**LOC103654203 – Putative subtilase family protein in Zea mays [K7U9N2]**

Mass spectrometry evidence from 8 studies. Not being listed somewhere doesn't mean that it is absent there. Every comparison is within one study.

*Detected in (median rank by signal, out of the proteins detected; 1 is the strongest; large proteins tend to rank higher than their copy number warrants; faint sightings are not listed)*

* root (Zea mays with Herbaspirillum seropedicae) | #27 of 1000 (1 study)
* root | #180 of 1000 (5 studies, 18 to 1300)

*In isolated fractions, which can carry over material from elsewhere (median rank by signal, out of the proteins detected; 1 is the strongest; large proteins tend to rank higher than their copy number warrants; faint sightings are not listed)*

* root apoplast, apoplastic fluid | #6 of 1200 (1 study)
* root, soluble fraction | #25 of 1100 (1 study)

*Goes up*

* live vs autoclaved Andropogon inoculum, both under ambient moisture, in roots of greenhouse-grown maize plants inoculated with Andropogon virginicus soil rhizobiota: 2.2x (n=3)